Title: Sulfate

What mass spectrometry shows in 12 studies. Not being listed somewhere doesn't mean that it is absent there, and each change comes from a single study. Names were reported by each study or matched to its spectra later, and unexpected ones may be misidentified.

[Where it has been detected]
- blood serum (Homo sapiens)	3 studies
- blood plasma (Mus musculus)	2 studies
- cultured cells (Haemophilus influenzae)	1 study
- blood plasma (Homo sapiens)	1 study
- blood serum (Homo sapiens with Plasmodium falciparum)	1 study
- saliva (Homo sapiens)	1 study
- urine (Homo sapiens)	1 study
- cecal contents (Mus musculus)	1 study
- cecal contents (Mus musculus with Clostridioides difficile)	1 study
- feces (Mus musculus)	1 study
- podocytes (Mus musculus)	1 study
- CD8+ T cells (Mus musculus)	1 study

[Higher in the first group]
- 30 h after C. difficile challenge vs before challenge — cecal content of cefoperazone-treated adult C57BL/6 mice — 4.6× (n=7)
- high-cellulose purified diet with 1.9% inulin vs low-fiber purified diet, both with anti-PD-1 — feces of female C57BL/6J mice bearing subcutaneous tumors — 3.4× (n=6)